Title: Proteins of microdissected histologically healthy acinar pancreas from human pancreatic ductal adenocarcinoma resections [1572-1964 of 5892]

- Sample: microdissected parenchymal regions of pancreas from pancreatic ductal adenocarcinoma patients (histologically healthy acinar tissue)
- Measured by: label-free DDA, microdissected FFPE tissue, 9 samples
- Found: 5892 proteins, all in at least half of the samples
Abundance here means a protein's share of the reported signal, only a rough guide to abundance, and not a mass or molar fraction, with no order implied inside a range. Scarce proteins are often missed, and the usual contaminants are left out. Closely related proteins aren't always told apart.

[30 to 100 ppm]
ABCC6; ABCD1; ABCF3; ABHD10; ABHD12; ACACA; ACAD8; ACBD3; ACIN1; ACOT13; ACSL1; ADA2; ADPRS; AEBP1; AFDN; AHNAK2; AIMP2; AK4.
AKAP12; ALDH4A1; ALDH5A1; ANP32B; AP3M1; APOH; AQR; ARFGEF2; ARFIP1; ARHGAP12; ARHGAP17; ARHGAP18; ARSL; ASNS; ASPH; ATP2B4; ATP5F1EP2; ATP5MG.
ATP5PD; ATP6V1C1; ATP6V1E1; ATP8B1; BCAM; BCAT1; BPNT1; BTF3L4; C1QB; C4BPA; C6; C7; CA4; CAMK2D; CARHSP1; CAST; CCAR1; CCDC22.
CCDC93; CD2AP; CD63; CDC37; CDC42BPB; CDC5L; CDV3; CEP170B; CFHR1; CHD4; CHL1; CHMP4B; CIAPIN1; CIRBP; CISD2; CLMN; CNN1; CNN2.
COL21A1; COMT; COPS6; COPZ1; COQ8A; CORO7; COX6B1; CRK; CSNK2B; CTBP2; CUL5; CYGB; DARS2; DCPS; DDX21; DDX42; DDX60; DEK.
DERA; DHRS4; DHRS7B; DMD; DNAJB1; DNAJC10; DNAJC11; DOCK7; DUSP23; DYNC1LI1; ECHDC2; ECHDC3; ECI2; EEF1E1; EEFSEC; EFEMP1; EFEMP2; EFL1.
EIF2AK2; EIF2B2; EIF2B4; EIF3K; EIF4E; EIF6; ELN; ELOB; EMC1; EMC2; EPS15L1; EPS8L1; EPX; EXOC2; EXOC4; FAH; FAHD2A; FAM98A.
FAP; FBLN2; FBLN5; FBXO2; FUCA1; FUS; FXR1; GALE; GALM; GBA1; GBF1; GCLC; GFM1; GGCT; GGT1; GLB1; GNA13; GNAI3.
GNL1; GNPDA1; GOLM1; GOLPH3L; GRB2; GYG1; HAGH; HAL; HBS1L; HDDC3; HEXA; HGS; HINT2; HLA-B; HNMT; HNRNPA0; HNRNPH1; HPCAL1.
HPRT1; HSD17B2; IDE; IDH3B; IFI16; IGHMBP2; IGKV3D-20; IGLC3; IKBKB; IL1RN; INF2; ISOC1; JCHAIN; KANK2; KDM2A; KIAA2013; KIF13B; KYAT3.
LAGE3; LAMC3; LBR; LETM1; LGALS3BP; LGALS9; LLGL2; LPCAT3; LPP; LSS; LUC7L2; LXN; LYPLA2; LYPLAL1; MAGOH; MAP1S; MAP2K2; MAT1A.
MCU; ME2; MGST2; MGST3; MIA2; MIA3; MLYCD; MMAA; MON2; MPI; MRE11; MRPL43; MTCH1; MTMR11; MYO1A; MYO1E; MYO9B; NADSYN1.
NAGA; NAP1L1; NAPRT; NAXD; NAXE; NBAS; NCEH1; NDRG1; NDUFA10; NDUFA8; NDUFS5; NEK9; NES; NFKB1; NHERF1; NHLRC3; NIPSNAP1; NIPSNAP3A.
NMT1; NUP133; NUP98; NUTF2; ODR4; OLFML1; P4HA2; PAFAH1B3; PAK2; PAPSS1; PARVA; PAXX; PBDC1; PBXIP1; PCNA; PDCD10; PDLIM3; PFDN1.
PFDN2; PGRMC1; PHPT1; PIK3AP1; PLXNB2; PMPCB; PNPT1; POLR2B; PPM1A; PPP2CB; PPP2R2A; PPP3R1; PRKAA1; PRKCD; PRPF6; PRPH; PRPSAP2; PSIP1.
PSMB7; PSMB9; PSMD12; PSMD14; PSMD4; PTGR1; PTK2; QSOX1; RAB1B; RAB25; RAB27A; RABL3; RAD50; RALB; RANBP1; RARRES2; RARS2; RBCK1.
RBM25; RBM39; RCC1; RCC2; RCN3; REEP5; RELA; RNASE1; RPS29; RRAS; RSL1D1; RUSF1; SAMD9; SAR1B; SARNP; SCAMP2; SCCPDH; SCGN.
SCRIB; SCRN1; SEC13; SEC62; SEL1L; SELENOH; SEPTIN8; SF1; SF3A3; SFN; SFXN1; SGSM3; SH3BGRL; SH3GLB2; SHMT1; SKP1; SLC25A12; SLC25A6.
SLC39A11; SLC39A14; SLIRP; SLK; SLMAP; SMARCA5; SMC1A; SNAP29; SNRPA; SNTB2; SNU13; SNW1; SNX12; SNX5; SNX6; SORBS1; SORBS3; SPAG9.
SPCS1; SPTBN2; SRC; SRP9; SRRT; SRSF11; SRSF6; SSRP1; STX4; STX7; STXBP3; SUGT1; SUN2; SUPT16H; SUSD2; SYNPO2; SYVN1; TBC1D4.
THBS2; TLN2; TM9SF3; TMEM104; TOR1AIP1; TRIOBP; TUBB3; TXNL1; TXNRD2; U2AF2; UAP1; UBA3; UBE2I; UBE2L3; UBE2M; UBL4A; UBTF; UCHL3.
UCHL5; UNC45A; USP47; VAPB; VDAC3; VIRMA; VPS16; VPS18; VPS29; VPS45; VWA1; VWF; XRN2; YKT6; ZYX.